# Tb927.5.4260, histone H4, putative in Trypanosoma brucei

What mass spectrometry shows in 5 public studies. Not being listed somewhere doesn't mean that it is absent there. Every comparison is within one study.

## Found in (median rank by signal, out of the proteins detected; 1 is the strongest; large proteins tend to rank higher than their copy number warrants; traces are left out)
cultured cells	#17 of 3600 (3 studies, 11 to 19)
bloodstream form	#65 of 3900 (1 study)

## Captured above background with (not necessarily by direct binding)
streptavidin pull-downs from procyclic Trypanosoma brucei cells | CMGC kinase-TurboID vs parental cells without TurboID | quantified only in CMGC kinase bait (n=3)